== Protein content of primary proximal tubule cells cultured from adult mouse kidneys (1 to 408 of 2040) ==

Proximal tubule cells were isolated from the kidneys of 24-week-old control mice and grown in primary culture before their proteins were measured. The proximal tubule reabsorbs most of the filtered load of solutes and is rich in mitochondria and transporters. Once in culture, these epithelial cells partly lose their specialised features.

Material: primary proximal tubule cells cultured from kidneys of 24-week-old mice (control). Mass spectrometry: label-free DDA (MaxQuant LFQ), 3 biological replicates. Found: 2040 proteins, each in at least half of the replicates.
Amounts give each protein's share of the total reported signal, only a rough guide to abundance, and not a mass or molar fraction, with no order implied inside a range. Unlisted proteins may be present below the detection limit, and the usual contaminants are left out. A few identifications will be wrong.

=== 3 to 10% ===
Actg1

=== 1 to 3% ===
Cfl1
Dbi
Ppia
S100a6
Spp1
Tpi1
Tubb4b/Tubb4a
Vim

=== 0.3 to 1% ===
Akap12
Aldoa
Atp5f1b
Calm3/Calm2/Calm1
Calr
Clic1
Cryab
Cyb5b
Eno1
H2bc3/Hist1h2bp/H2bc12/…
Hnrnpa2b1
Hnrnpa3
Hnrnpab
Hnrnpf
Hnrnpk
Hspa5
Hspa8
Hspa9
Hspb1
Hspd1
Hspe1
Lgals1
Mdh2
Myl12b/Myl9
Myl6
Nap1l1
Nme1
Npm1
Pdia3
Pgam1
Prdx1
Prdx4
Prdx6
Ptma
Rplp2
Rps19
S100a11
Tagln2
Tmsb10
Tpm1
Tpm3
Tpt1
Tuba1a/Tuba3a/Tuba8
Tubb5
Txn
Ywhaz

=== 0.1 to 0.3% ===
Acsm2
Actn1
Actn4
Akr1a1
Anp32a
Anxa3
Anxa5
Atox1
Atp5f1a
Atp5f1d
Atp5if1
Atp5pd
Atp5pf
Atp6v1e1
Banf1
Basp1
Btf3
C1qbp
Ca2
Calu
Canx
Capg
Cndp2
Cox5a
Cox6b1
Cs
Cstb
Ctsb
Ctsd
Ctsz
Cttn
Dctn2
Dstn
Eef1b
Eef1d
Eif1/Eif1b
Eif4h
Eif5a/Eif5a2
Eif6
Erh
Ethe1
Fkbp1a
Flna
Fmn1
Fth1
Ftl1
Fus
Gapdh
Ggt1
Gng12
Gpx3
Gstp1/Gstp2
H2ac12/H2aj/H2ac4/…
Havcr1
Hdgf
Hint1
Hmga1
Hmgb1
Hmgb2
Hmgn2
Hnrnpa0
Hnrnpa1
Hnrnpd
Hnrnph1
Hsp90ab1
Hsp90b1
Idh3a
Igfbp7
Itgb1
Itgb6
Krt8
Lamp1
Lamp2
Lasp1
Lgals3
Lmna
Lrrc59
Map4
Mif
Msn
Mtco2
Mtpn
Myh9
Ncl
Ndufs4
Ndufs6
Nes
Nherf1
Nme2
Ostf1
P4hb
Pafah1b2
Park7
Pcbp1
Pdia6
Pea15
Pebp1
Pfn1
Pgk1
Pkm
Prdx5
Ptms
Ranbp1
Rbbp7
Rbm3
Rhoa
Rnh1
Rplp1
Rps12
Rps21
Rps27a/Uba52/Ubb/…
Rps28
Rpsa
S100a10
Serbp1
Set
Sfn
Sod1
Sod2
St13
Stip1
Stx8
Tmpo
Tpd52
Tpd52l2
Tpm4
Tubb2b
Txndc17
Ubap2
Ube2l3
Ube2n
Uqcrb
Vcp
Vdac1
Ybx1
Ywhab
Ywhae
Ywhah
Ywhaq

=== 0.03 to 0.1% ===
Acaa2
Aco2
Aif1l
Ak2
Ak3
Aldh2
Aldh6a1
Alyref
Anp32e
Anxa1
Anxa2
Arhgdia
Ass1
Atp1b1
Atp5me
Atp5po
Atp6v1g1
Atxn10
Bin1
Bsg
Btf3l4
Cacybp
Caprin1
Capza1
Capza2
Capzb
Carhsp1
Cast
Cat
Cbx3
Cct2
Cd2ap
Cd44
Cd63
Cda
Cdc42
Cdh16
Cdv3
Cfl2
Chchd3
Chchd4
Chmp4b
Clic4
Clta
Clu
Cmpk1
Cnbp
Cnn2
Cnn3
Cnpy2
Col4a3
Comt
Cotl1
Cox5b
Crip1
Crip2
Csrp1
Cyb5a
Dab2
Dbnl
Ddah1
Ddt
Ddx5
Dlst
Dnaja1
Dnttip2
Dpysl2
Dynlrb1
Eef1a1
Efhd2
Eif3j1/Eif3j2
Eif4b
Elob
Eloc
Etfa
Ewsr1
Ezr
Fkbp2
Fkbp3
Flnb
Flnc
Fxyd2
G3bp1
Gatd3
Gclm
Glo1
Glod4
Gm2a
Gmfb
Gns
Gsn
H1-4
Hint2
Hmgb3
Hnrnpdl
Hnrnpl
Hprt1
Hsp90aa1
Hspa1a/Hspa1b
Htatsf1
Idh1
Idh2
Irgq
Jpt1
Jpt2
Kgd4
Khdrbs1
Khsrp
Krt18
Krt20
Krt7
Lamtor5
Lap3
Ldhb
Ldhd
Manf
Marcks
Mavs
Mcfd2
Mrpl12
Naca
Nap1l4
Ndrg1
Ndufab1
Ndufb10
Ndufv2
Nfu1
Npc2
Nt5c
Nucb1
Nup54
Nutf2
Pacsin2
Pc
Pcna
Pdcd5
Pdia4
Pdlim1
Pdlim5
Pfdn2
Pfdn6
Pgrmc1
Phb1
Phgdh
Pin1
Plin3
Ppa1
Ppp2r1a
Prdx2
Prdx3
Prkcsh
Psap
Psma5
Psmc6
Ptges3
Q91V76 Ester hydrolase C11orf54 homolog
Rab11b
Rab7a
Rad23b
Rbbp4
Rcn2
Rida
Rpl12
Rpl17
Rpl22
Rpl31
Rplp0
Rps17
Rps20
Rps25
Rps5
S100a4
S100g
Sarnp
Scp2
Scpep1
Sdhb
Selenbp1/Selenbp2
Serpinh1
Sfpq
Sh3bgrl3
Skp1
Slc25a5
Snap23
Snrpa1
Snx3
Sorbs2
Spr
Ssr1
Stmn1
Sumo3
Taldo1
Tbca
Timm13
Tmod3
Tubb6
Txn2
Txndc5
Txnl1
Ubap2l
Ube2i
Ube2v1
Ubqln1
Ubxn1
Uchl3/Uchl4
Ufm1
Uqcrc1
Vapa
Vbp1
Vcl
Vdac2
Ybx3
Ywhag
Zyx

The most abundant proteins are cytoskeletal (cytoplasmic actin, tubulins, cofilin, tropomyosins), glycolytic enzymes and chaperones. Vimentin ranks near the top, which is typical of tubular epithelial cells that dedifferentiate in culture, and osteopontin is also prominent. Proximal tubule metabolic enzymes such as epoxide hydrolase 2, fumarylacetoacetase and sarcosine dehydrogenase are present but much lower in rank.